Title: PRR1, Pinoresinol reductase 1, Arabidopsis thaliana

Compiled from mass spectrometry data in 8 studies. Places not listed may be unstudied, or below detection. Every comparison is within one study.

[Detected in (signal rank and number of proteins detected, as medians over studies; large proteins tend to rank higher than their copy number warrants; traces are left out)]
• root  #2700 of 7800 (2 studies, 2000 to 3400)
• seedling  #3200 of 5500 (2 studies, 2700 to 3600)

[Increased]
• light-grown vs dark-grown, in Arabidopsis thaliana cell suspension cultures: quantified only in light (n=4)
• nitrogen starvation vs control with nitrogen, in atg5 knockout, in Arabidopsis thaliana plants: 5.7× (n=4)
• nitrogen starvation vs control with nitrogen, in atg7 knockout, in Arabidopsis thaliana plants: 2.7× (n=4)

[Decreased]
• 72 h white light vs 0 h (etiolated), in whole seedlings of Arabidopsis thaliana Col-0 grown 3 days in the dark: 4.6× (n=3)
• 96 h white light vs 0 h (etiolated), in whole seedlings of Arabidopsis thaliana Col-0 grown 3 days in the dark: 14× (n=3)
• carbon starvation vs control with carbon, in Arabidopsis thaliana Col-0 plants: quantified only in control (n=4)
• carbon starvation vs control with carbon, in atg8 nine-gene mutant, in Arabidopsis thaliana plants: quantified only in atg8 control (n=4)

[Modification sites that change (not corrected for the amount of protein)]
• K186 ubiquitination (K-ε-GG) (Q9FVQ6): dexamethasone (10 µM, 6 h, VND7 induction) vs mock, in VND7-VP16-GR line, in 10-day-old Arabidopsis thaliana seedlings: quantified only in VND7 DEX (n=4)